Gallus gallus PRIM1 (DNA primase)

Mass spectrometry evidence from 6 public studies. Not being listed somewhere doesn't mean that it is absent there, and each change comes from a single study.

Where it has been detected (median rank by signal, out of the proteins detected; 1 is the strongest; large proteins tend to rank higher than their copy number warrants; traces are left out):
- DT40 cells — #910 of 5100 (2 studies, 590 to 1200)
- chondrogenic micromass culture — #1400 of 5900 (1 study)
- bursa of Fabricius (Gallus gallus with Reticuloendotheliosis virus) — #2200 of 5600 (1 study)
- midbrain — #2400 of 5800 (1 study)
- brain — #3600 of 6300 (1 study)

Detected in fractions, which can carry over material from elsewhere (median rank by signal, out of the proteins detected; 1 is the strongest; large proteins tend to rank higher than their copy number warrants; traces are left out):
- DT40 cells, chromatin — #470 of 4200 (1 study)

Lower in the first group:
- chondrogenic micromass cultures from chicken embryonic limb bud chondroprogenitor cells; day 6 vs day 1 of chondrogenic culture: 3.1× (n=3)